**Polr2C (DNA-directed RNA polymerase II subunit RPB3) in Drosophila melanogaster [O97183]**

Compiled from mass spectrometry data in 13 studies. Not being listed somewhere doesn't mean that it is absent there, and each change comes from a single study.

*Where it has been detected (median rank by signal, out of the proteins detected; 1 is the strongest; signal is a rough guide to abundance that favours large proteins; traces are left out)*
- larva; rank 2300 of 5100 (2 studies, 2000 to 2500)
- prepupa; rank 2800 of 6900 (1 study)
- head; rank 2700 of 5300 (3 studies, 2500 to 3900)
- S2R+ cells; rank 2600 of 4200 (1 study)
- testis; rank 3900 of 5700 (1 study)

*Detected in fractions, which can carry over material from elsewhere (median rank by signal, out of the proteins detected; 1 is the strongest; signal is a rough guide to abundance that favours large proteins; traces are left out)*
- embryo, nuclear matrix; rank 130 of 1300 (1 study)
- L2-4 cells, chromatin; rank 500 of 3400 (1 study)
- embryo, nucleus; rank 550 of 3600 (1 study)
- Kc167 cells, nucleus; rank 930 of 3600 (1 study)

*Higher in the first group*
- P. entomophila infection (16 h) vs uninfected, in dissected guts of adult male Drosophila melanogaster: 1.6x (n=5)
- P. entomophila infection (16 h) vs uninfected, in dissected guts of adult female Drosophila melanogaster: 2.6x (n=5)

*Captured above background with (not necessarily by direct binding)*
- anti-RPII215 IP vs control IgG IP, untreated cells, in immunoprecipitates from Drosophila melanogaster S2 cells: 9.1x (n=6)
- anti-RPII215 IP from UV-irradiated cells vs control IgG IP, in immunoprecipitates from Drosophila melanogaster S2 cells: 13x (n=6)